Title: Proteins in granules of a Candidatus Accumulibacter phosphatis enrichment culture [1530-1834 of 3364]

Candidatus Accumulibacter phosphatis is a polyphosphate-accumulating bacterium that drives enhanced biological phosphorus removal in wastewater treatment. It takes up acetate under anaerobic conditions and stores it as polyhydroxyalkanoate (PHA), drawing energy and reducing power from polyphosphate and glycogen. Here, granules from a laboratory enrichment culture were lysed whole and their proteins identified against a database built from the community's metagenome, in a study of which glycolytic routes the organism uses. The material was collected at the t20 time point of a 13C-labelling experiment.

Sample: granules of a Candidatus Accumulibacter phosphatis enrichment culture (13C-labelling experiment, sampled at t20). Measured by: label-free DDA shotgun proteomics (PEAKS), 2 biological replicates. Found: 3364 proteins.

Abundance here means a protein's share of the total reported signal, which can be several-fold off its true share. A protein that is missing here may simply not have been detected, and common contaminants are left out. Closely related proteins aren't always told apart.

EANHIALB_16356 – Phosphomannomutase/phosphoglucomutase [34 ppm]
EANHIALB_22139 – Anthranilate synthase component 1 [34 ppm]
EANHIALB_43928 – Ribulose-phosphate 3-epimerase [33 ppm]
EANHIALB_24890 – Cation/acetate symporter ActP [33 ppm]
EANHIALB_19926 – L-glutamyl-[BtrI acyl-carrier protein] decarboxylase [33 ppm]
EANHIALB_17564 – hypothetical protein [33 ppm]
EANHIALB_02422 – hypothetical protein [33 ppm]
EANHIALB_03087 – hypothetical protein [33 ppm, found in 1 of 2]
EANHIALB_36248 – dTDP-glucose 4 6-dehydratase [33 ppm, found in 1 of 2]
EANHIALB_10011 – hypothetical protein [33 ppm]
EANHIALB_01720 – 50S ribosomal protein L32 [33 ppm]
EANHIALB_09079 – Dihydrolipoyllysine-residue succinyltransferase component of 2-oxoglutarate dehydrogenase complex [33 ppm]
EANHIALB_121844 – hypothetical protein [33 ppm]
EANHIALB_13404 – hypothetical protein [33 ppm]
EANHIALB_05912 – hypothetical protein [33 ppm]
EANHIALB_09523 – hypothetical protein [33 ppm]
EANHIALB_07087 – 4-hydroxy-tetrahydrodipicolinate synthase [33 ppm]
EANHIALB_04214 – 3-methylmercaptopropionyl-CoA dehydrogenase [33 ppm]
EANHIALB_09874 – Urease subunit alpha [33 ppm]
EANHIALB_09785 – hypothetical protein [33 ppm]
EANHIALB_20086 – hypothetical protein [33 ppm]
EANHIALB_09866 – hypothetical protein [33 ppm]
EANHIALB_01074 – Delta-aminolevulinic acid dehydratase [33 ppm]
EANHIALB_06357 – Regulator of RpoS [32 ppm]
EANHIALB_02175 – Mesaconyl-C(4)-CoA hydratase [32 ppm]
EANHIALB_08762 – hypothetical protein [32 ppm]
EANHIALB_05916 – Bifunctional methionine biosynthesis protein MetXA/MetW [32 ppm]
EANHIALB_03581 – hypothetical protein [32 ppm]
EANHIALB_00943 – 50S ribosomal protein L13 [32 ppm]
EANHIALB_48391 – 3-oxoacyl-[acyl-carrier-protein] synthase 1 [32 ppm, found in 1 of 2]
EANHIALB_06314 – hypothetical protein [32 ppm]
EANHIALB_25235 – LPS-assembly lipoprotein LptE [32 ppm]
EANHIALB_29935 – hypothetical protein [32 ppm]
EANHIALB_02959 – Twitching mobility protein [31 ppm]
EANHIALB_01483 – DNA-binding protein HU-alpha [31 ppm]
EANHIALB_92852 – 10 kDa chaperonin [31 ppm, found in 1 of 2]
EANHIALB_101043 – hypothetical protein [31 ppm, found in 1 of 2]
EANHIALB_14020 – TonB-dependent receptor P26 [31 ppm]
EANHIALB_04748 – LL-diaminopimelate aminotransferase [31 ppm]
EANHIALB_01864 – Protein RecA [31 ppm]
EANHIALB_75938 – hypothetical protein [31 ppm]
EANHIALB_18555 – 50S ribosomal protein L16 [31 ppm]
EANHIALB_02573 – Sulfate adenylyltransferase subunit 2 [31 ppm]
EANHIALB_00285 – Beta sliding clamp [31 ppm]
EANHIALB_02438 – hypothetical protein [31 ppm]
EANHIALB_23557 – hypothetical protein [31 ppm]
EANHIALB_09521 – hypothetical protein [31 ppm]
EANHIALB_10683 – hypothetical protein [31 ppm]
EANHIALB_02800 – GMP synthase [glutamine-hydrolyzing] [31 ppm]
EANHIALB_05150 – hypothetical protein [31 ppm]
EANHIALB_04000 – Biotin carboxylase [31 ppm]
EANHIALB_12716 – hypothetical protein [31 ppm, found in 1 of 2]
EANHIALB_02966 – Bifunctional protein pyrR [31 ppm]
EANHIALB_92514 – hypothetical protein [31 ppm, found in 1 of 2]
EANHIALB_12226 – Beta-barrel assembly-enhancing protease [31 ppm]
EANHIALB_25237 – hypothetical protein [31 ppm]
EANHIALB_06506 – Peptide methionine sulfoxide reductase MsrB [30 ppm]
EANHIALB_06173 – hypothetical protein [30 ppm]
EANHIALB_17373 – Chaperone protein HtpG [30 ppm]
EANHIALB_06990 – hypothetical protein [30 ppm]
EANHIALB_10398 – hypothetical protein [30 ppm]
EANHIALB_11387 – hypothetical protein [30 ppm]
EANHIALB_14910 – Alkyl hydroperoxide reductase subunit F [30 ppm]
EANHIALB_02630 – Phosphoribosylaminoimidazole-succinocarboxamide synthase [30 ppm]
EANHIALB_07252 – Acetyl-CoA:oxalate CoA-transferase [30 ppm]
EANHIALB_23836 – hypothetical protein [30 ppm]
EANHIALB_10373 – ATP phosphoribosyltransferase [30 ppm]
EANHIALB_17552 – hypothetical protein [30 ppm]
EANHIALB_15575 – hypothetical protein [30 ppm]
EANHIALB_30526 – hypothetical protein [30 ppm]
EANHIALB_39354 – Inosine-5'-monophosphate dehydrogenase [30 ppm, found in 1 of 2]
EANHIALB_04332 – hypothetical protein [30 ppm]
EANHIALB_10390 – GDP-mannose 4 6-dehydratase [30 ppm]
EANHIALB_05131 – Cytochrome c4 [29 ppm]
EANHIALB_18365 – 50S ribosomal protein L24 [29 ppm]
EANHIALB_01058 – Ribonuclease R [29 ppm]
EANHIALB_04601 – hypothetical protein [29 ppm]
EANHIALB_09566 – DNA-binding protein HU-beta [29 ppm]
EANHIALB_09357 – Iron-sulfur cluster assembly scaffold protein IscU [29 ppm]
EANHIALB_37000 – Citrate synthase [29 ppm, found in 1 of 2]
EANHIALB_01156 – RNA polymerase sigma factor RpoD [29 ppm]
EANHIALB_14692 – NAD(P) transhydrogenase subunit beta [29 ppm, found in 1 of 2]
EANHIALB_01062 – hypothetical protein [29 ppm]
EANHIALB_04217 – Electron transfer flavoprotein subunit alpha [29 ppm]
EANHIALB_15373 – Protein PatA [29 ppm, found in 1 of 2]
EANHIALB_10259 – hypothetical protein [29 ppm]
EANHIALB_04340 – Lactate utilization protein A [29 ppm]
EANHIALB_04930 – hypothetical protein [29 ppm]
EANHIALB_00072 – hypothetical protein [29 ppm]
EANHIALB_04494 – Carbamoyl-phosphate synthase large chain [29 ppm]
EANHIALB_04909 – Cell division protein ZapA [28 ppm]
EANHIALB_19620 – putative protein [28 ppm]
EANHIALB_12041 – hypothetical protein [28 ppm]
EANHIALB_38657 – hypothetical protein [28 ppm, found in 1 of 2]
EANHIALB_09559 – Aspartate 1-decarboxylase [28 ppm, found in 1 of 2]
EANHIALB_20857 – hypothetical protein [28 ppm, found in 1 of 2]
EANHIALB_02077 – 3-deoxy-manno-octulosonate cytidylyltransferase [28 ppm]
EANHIALB_34634 – Fimbrial protein [28 ppm]
EANHIALB_09849 – hypothetical protein [28 ppm]
EANHIALB_19649 – hypothetical protein [28 ppm]
EANHIALB_01442 – Aconitate hydratase A [28 ppm]
EANHIALB_09859 – Asparagine synthetase [glutamine-hydrolyzing] 1 [28 ppm]
EANHIALB_01869 – Nitrogen regulatory protein [28 ppm]
EANHIALB_00783 – S-adenosylmethionine synthase [28 ppm]
EANHIALB_23482 – hypothetical protein [28 ppm, found in 1 of 2]
EANHIALB_01121 – UDP-N-acetylmuramate--L-alanine ligase [28 ppm]
EANHIALB_15108 – ATP phosphoribosyltransferase regulatory subunit [27 ppm]
EANHIALB_46120 – Transcriptional regulatory protein WalR [27 ppm]
EANHIALB_03431 – 2-isopropylmalate synthase [27 ppm]
EANHIALB_65306 – Acetoacetyl-CoA reductase [27 ppm]
EANHIALB_17553 – Cholesterol oxidase [27 ppm]
EANHIALB_01421 – putative zinc protease [27 ppm]
EANHIALB_04785 – hypothetical protein [27 ppm]
EANHIALB_00968 – Alpha-1 4-glucan:maltose-1-phosphate maltosyltransferase 1 [27 ppm]
EANHIALB_12249 – Murein hydrolase activator NlpD [27 ppm]
EANHIALB_69232 – Tryptophan synthase beta chain [27 ppm, found in 1 of 2]
EANHIALB_01226 – hypothetical protein [27 ppm]
EANHIALB_03045 – hypothetical protein [27 ppm]
EANHIALB_01882 – hypothetical protein [27 ppm]
EANHIALB_21667 – Poly(3-hydroxyalkanoate) polymerase subunit PhaC [27 ppm, found in 1 of 2]
EANHIALB_02912 – Ornithine carbamoyltransferase anabolic [27 ppm]
EANHIALB_22711 – hypothetical protein [27 ppm]
EANHIALB_12215 – hypothetical protein [26 ppm]
EANHIALB_03274 – 2 3 4 5-tetrahydropyridine-2 6-dicarboxylate N-succinyltransferase [26 ppm]
EANHIALB_22137 – Lon protease 2 [26 ppm]
EANHIALB_02611 – hypothetical protein [26 ppm]
EANHIALB_04520 – Inducible lysine decarboxylase [26 ppm]
EANHIALB_40841 – NADH-quinone oxidoreductase chain 3 [26 ppm, found in 1 of 2]
EANHIALB_03015 – hypothetical protein [26 ppm]
EANHIALB_12080 – 60 kDa chaperonin 1 [26 ppm]
EANHIALB_10384 – N N'-diacetyllegionaminic acid synthase [26 ppm]
EANHIALB_10369 – Iron-sulfur cluster carrier protein [26 ppm]
EANHIALB_28558 – hypothetical protein [26 ppm, found in 1 of 2]
EANHIALB_20927 – hypothetical protein [26 ppm]
EANHIALB_16665 – Putative esterase [26 ppm]
EANHIALB_10377 – Imidazole glycerol phosphate synthase subunit HisH [26 ppm]
EANHIALB_02021 – RNA polymerase sigma factor RpoH [26 ppm, found in 1 of 2]
EANHIALB_12710 – RNA polymerase sigma factor RpoH [26 ppm, found in 1 of 2]
EANHIALB_35046 – Protein-export protein SecB [26 ppm, found in 1 of 2]
EANHIALB_01237 – Peptidoglycan-associated lipoprotein [26 ppm]
EANHIALB_19233 – Cytochrome b/c1 [26 ppm]
EANHIALB_01148 – Nitrogen regulatory protein [26 ppm]
EANHIALB_37418 – Glutathione S-transferase GST-6.0 [26 ppm]
EANHIALB_19256 – DNA-binding protein HU-beta [26 ppm]
EANHIALB_00441 – Acetyl-coenzyme A carboxylase carboxyl transferase subunit alpha [26 ppm]
EANHIALB_10647 – Inner membrane protein YjcH [26 ppm]
EANHIALB_31131 – Glutamate/aspartate import solute-binding protein [26 ppm, found in 1 of 2]
EANHIALB_21665 – Acetyl-/propionyl-coenzyme A carboxylase alpha chain [26 ppm]
EANHIALB_11567 – hypothetical protein [26 ppm]
EANHIALB_04337 – Protein phosphatase PrpC [26 ppm]
EANHIALB_01489 – NADH dehydrogenase [25 ppm]
EANHIALB_05603 – Efflux pump membrane transporter BepG [25 ppm]
EANHIALB_28254 – Cysteine synthase B [25 ppm]
EANHIALB_05010 – 50S ribosomal protein L5 [25 ppm]
EANHIALB_36256 – hypothetical protein [25 ppm]
EANHIALB_06501 – hypothetical protein [25 ppm]
EANHIALB_15136 – UDP-2-acetamido-2-deoxy-3-oxo-D-glucuronate aminotransferase [25 ppm]
EANHIALB_01461 – Protein translocase subunit SecA [25 ppm]
EANHIALB_07481 – Protein GrpE [25 ppm]
EANHIALB_19990 – 3-methylmercaptopropionyl-CoA dehydrogenase [25 ppm]
EANHIALB_34758 – hypothetical protein [25 ppm]
EANHIALB_30520 – Protein-glutamate methylesterase/protein-glutamine glutaminase [25 ppm, found in 1 of 2]
EANHIALB_34278 – 1 4-alpha-glucan branching enzyme GlgB [25 ppm, found in 1 of 2]
EANHIALB_00967 – Maltodextrin phosphorylase [25 ppm]
EANHIALB_11822 – hypothetical protein [25 ppm]
EANHIALB_05008 – 30S ribosomal protein S8 [25 ppm]
EANHIALB_30368 – NADP/NAD-dependent aldehyde dehydrogenase PuuC [25 ppm]
EANHIALB_05578 – Dihydrolipoyllysine-residue acetyltransferase component of pyruvate dehydrogenase complex [25 ppm]
EANHIALB_02951 – Glutamine transport ATP-binding protein GlnQ [25 ppm]
EANHIALB_08159 – 3-oxoadipyl-CoA/3-oxo-5 6-dehydrosuberyl-CoA thiolase [25 ppm]
EANHIALB_02978 – 1 4-alpha-glucan branching enzyme GlgB [25 ppm]
EANHIALB_19878 – Pseudaminic acid synthase [25 ppm]
EANHIALB_30572 – hypothetical protein [25 ppm]
EANHIALB_30604 – hypothetical protein [25 ppm]
EANHIALB_09503 – Ribonuclease PH [25 ppm]
EANHIALB_06372 – Protein YhfA [25 ppm]
EANHIALB_02958 – Twitching mobility protein [25 ppm]
EANHIALB_10371 – Biodegradative arginine decarboxylase [25 ppm]
EANHIALB_02428 – hypothetical protein [25 ppm]
EANHIALB_10540 – Malonyl CoA-acyl carrier protein transacylase [24 ppm]
EANHIALB_05908 – hypothetical protein [24 ppm]
EANHIALB_42718 – Single-stranded DNA-binding protein [24 ppm, found in 1 of 2]
EANHIALB_00107 – Glutamyl-tRNA(Gln) amidotransferase subunit A [24 ppm]
EANHIALB_05022 – 50S ribosomal protein L3 [24 ppm]
EANHIALB_44510 – Outer membrane protein P1 [24 ppm, found in 1 of 2]
EANHIALB_01021 – UDP-N-acetylmuramate--L-alanyl-gamma-D-glutamyl-meso-2 6-diaminoheptandioate ligase [24 ppm]
EANHIALB_01920 – hypothetical protein [24 ppm]
EANHIALB_01145 – Lipopolysaccharide export system ATP-binding protein LptB [24 ppm]
EANHIALB_14253 – hypothetical protein [24 ppm]
EANHIALB_06829 – hypothetical protein [24 ppm]
EANHIALB_20603 – Transcriptional regulatory protein DegU [24 ppm]
EANHIALB_23318 – hypothetical protein [24 ppm, found in 1 of 2]
EANHIALB_00366 – 3-oxoacyl-[acyl-carrier-protein] synthase 3 [24 ppm]
EANHIALB_19932 – Hydrogenase transcriptional regulatory protein hupR1 [24 ppm]
EANHIALB_14019 – hypothetical protein [24 ppm]
EANHIALB_17614 – Crotonyl-CoA carboxylase/reductase [24 ppm, found in 1 of 2]
EANHIALB_01628 – Polyribonucleotide nucleotidyltransferase [24 ppm]
EANHIALB_21889 – UTP--glucose-1-phosphate uridylyltransferase [24 ppm, found in 1 of 2]
EANHIALB_15378 – hypothetical protein [24 ppm]
EANHIALB_14947 – hypothetical protein [24 ppm]
EANHIALB_22859 – hypothetical protein [24 ppm]
EANHIALB_22246 – hypothetical protein [24 ppm, found in 1 of 2]
EANHIALB_15098 – Integration host factor subunit beta [24 ppm]
EANHIALB_01436 – Transketolase 1 [24 ppm]
EANHIALB_53883 – Protein oar [24 ppm]
EANHIALB_13402 – hypothetical protein [23 ppm]
EANHIALB_14949 – Geranylgeranylglyceryl phosphate synthase [23 ppm]
EANHIALB_10350 – Tyrosine--tRNA ligase [23 ppm]
EANHIALB_06698 – hypothetical protein [23 ppm]
EANHIALB_00746 – O-acetylserine sulfhydrylase [23 ppm]
EANHIALB_03362 – hypothetical protein [23 ppm]
EANHIALB_37090 – 2-oxoglutarate carboxylase large subunit [23 ppm, found in 1 of 2]
EANHIALB_15632 – hypothetical protein [23 ppm]
EANHIALB_07022 – Oxalate oxidoreductase subunit beta [23 ppm]
EANHIALB_14568 – Translation initiation factor IF-2 [23 ppm]
EANHIALB_03456 – Putative 4-hydroxy-4-methyl-2-oxoglutarate aldolase [23 ppm]
EANHIALB_09990 – putative protein [23 ppm]
EANHIALB_08711 – hypothetical protein [23 ppm, found in 1 of 2]
EANHIALB_08267 – ATP synthase subunit a [23 ppm]
EANHIALB_16784 – hypothetical protein [23 ppm]
EANHIALB_10379 – Imidazole glycerol phosphate synthase subunit HisF [23 ppm]
EANHIALB_00451 – hypothetical protein [23 ppm]
EANHIALB_15547 – 1-deoxy-D-xylulose 5-phosphate reductoisomerase [23 ppm]
EANHIALB_09731 – 1-deoxy-D-xylulose-5-phosphate synthase [22 ppm, found in 1 of 2]
EANHIALB_07221 – Serine/threonine-protein kinase PknD [22 ppm]
EANHIALB_04897 – putative ABC transporter ATP-binding protein YbiT [22 ppm]
EANHIALB_66638 – Fimbrial protein [22 ppm]
EANHIALB_02574 – Thioredoxin-dependent 5'-adenylylsulfate reductase [22 ppm, found in 1 of 2]
EANHIALB_23553 – DNA-directed RNA polymerase subunit omega [22 ppm]
EANHIALB_30571 – hypothetical protein [22 ppm]
EANHIALB_15370 – hypothetical protein [22 ppm]
EANHIALB_05168 – hypothetical protein [22 ppm]
EANHIALB_46714 – Vitamin B12 transporter BtuB [22 ppm]
EANHIALB_01045 – Deaminated glutathione amidase [22 ppm]
EANHIALB_04342 – putative FAD-linked oxidoreductase [22 ppm]
EANHIALB_15700 – Acetolactate synthase isozyme 3 small subunit [22 ppm, found in 1 of 2]
EANHIALB_18964 – hypothetical protein [22 ppm, found in 1 of 2]
EANHIALB_08160 – Carnitine operon protein CaiE [22 ppm]
EANHIALB_06510 – ATP-dependent protease ATPase subunit HslU [22 ppm]
EANHIALB_43882 – hypothetical protein [22 ppm]
EANHIALB_14569 – Transcription termination/antitermination protein NusA [22 ppm]
EANHIALB_06823 – Glucosaminate ammonia-lyase [22 ppm]
EANHIALB_01441 – Pyruvate kinase II [22 ppm]
EANHIALB_23555 – hypothetical protein [22 ppm]
EANHIALB_02685 – Cell division protein ZapD [22 ppm]
EANHIALB_11703 – hypothetical protein [22 ppm]
EANHIALB_09984 – hypothetical protein [21 ppm]
EANHIALB_02979 – Maltodextrin phosphorylase [21 ppm]
EANHIALB_11802 – hypothetical protein [21 ppm]
EANHIALB_11696 – hypothetical protein [21 ppm]
EANHIALB_09490 – hypothetical protein [21 ppm]
EANHIALB_15544 – Ribosome-recycling factor [21 ppm]
EANHIALB_28202 – hypothetical protein [21 ppm]
EANHIALB_00337 – hypothetical protein [21 ppm]
EANHIALB_03289 – Threonine--tRNA ligase [21 ppm]
EANHIALB_01410 – Ribose-phosphate pyrophosphokinase [21 ppm, found in 1 of 2]
EANHIALB_17012 – DNA-directed RNA polymerase subunit beta [21 ppm, found in 1 of 2]
EANHIALB_15553 – Acyl-[acyl-carrier-protein]--UDP-N-acetylglucosamine O-acyltransferase [21 ppm]
EANHIALB_28336 – 30S ribosomal protein S16 [21 ppm]
EANHIALB_05923 – Orotate phosphoribosyltransferase [21 ppm]
EANHIALB_01161 – hypothetical protein [21 ppm]
EANHIALB_40421 – Methylmalonyl-CoA mutase [21 ppm]
EANHIALB_11807 – Asparagine synthetase [glutamine-hydrolyzing] 1 [21 ppm]
EANHIALB_14933 – hypothetical protein [21 ppm]
EANHIALB_01233 – hypothetical protein [21 ppm]
EANHIALB_02905 – Molybdopterin molybdenumtransferase [21 ppm]
EANHIALB_08505 – Acetylornithine aminotransferase [21 ppm]
EANHIALB_04636 – Multidrug resistance protein MdtA [21 ppm]
EANHIALB_01047 – hypothetical protein [21 ppm]
EANHIALB_00365 – Phosphate acyltransferase [21 ppm]
EANHIALB_04515 – Glycogen phosphorylase [20 ppm]
EANHIALB_08225 – hypothetical protein [20 ppm]
EANHIALB_10605 – Ribonuclease G [20 ppm]
EANHIALB_28192 – Enoyl-[acyl-carrier-protein] reductase [20 ppm, found in 1 of 2]
EANHIALB_04717 – NADH-quinone oxidoreductase subunit I [20 ppm]
EANHIALB_02873 – C4-dicarboxylate-binding periplasmic protein DctP [20 ppm]
EANHIALB_42254 – Electron transfer flavoprotein-ubiquinone oxidoreductase [20 ppm]
EANHIALB_05086 – hypothetical protein [20 ppm]
EANHIALB_00378 – Signal peptidase I [20 ppm]
EANHIALB_00925 – (R)-specific enoyl-CoA hydratase [20 ppm]
EANHIALB_03364 – Chemotaxis protein CheW [20 ppm]
EANHIALB_26435 – Dihydrolipoyllysine-residue acetyltransferase component of pyruvate dehydrogenase complex [20 ppm]
EANHIALB_14307 – hypothetical protein [20 ppm]
EANHIALB_02895 – Sensor histidine kinase RcsC [20 ppm]
EANHIALB_02453 – NADP-dependent malic enzyme [20 ppm]
EANHIALB_08186 – Integration host factor subunit alpha [20 ppm]
EANHIALB_02717 – Chorismate synthase [20 ppm]
EANHIALB_13217 – hypothetical protein [20 ppm]
EANHIALB_01167 – hypothetical protein [20 ppm]
EANHIALB_00622 – hypothetical protein [20 ppm]
EANHIALB_01944 – ATP synthase subunit a [20 ppm, found in 1 of 2]
EANHIALB_10376 – Histidine biosynthesis bifunctional protein HisB [20 ppm]
EANHIALB_32474 – Fumarate hydratase class I aerobic [20 ppm]
EANHIALB_05454 – Methylmalonyl-CoA mutase [20 ppm]
EANHIALB_14256 – Glutamate synthase [20 ppm, found in 1 of 2]
EANHIALB_07377 – hypothetical protein [20 ppm, found in 1 of 2]
EANHIALB_11020 – UTP--glucose-1-phosphate uridylyltransferase [19 ppm]
EANHIALB_44159 – Alcohol dehydrogenase YqhD [19 ppm, found in 1 of 2]
EANHIALB_19333 – Nucleoside diphosphate kinase [19 ppm, found in 1 of 2]
EANHIALB_17658 – hypothetical protein [19 ppm, found in 1 of 2]
EANHIALB_13180 – hypothetical protein [19 ppm]
EANHIALB_08311 – Small-conductance mechanosensitive channel [19 ppm]
EANHIALB_11384 – hypothetical protein [19 ppm]
EANHIALB_06509 – ATP-dependent protease subunit HslV [19 ppm]
EANHIALB_02067 – hypothetical protein [19 ppm]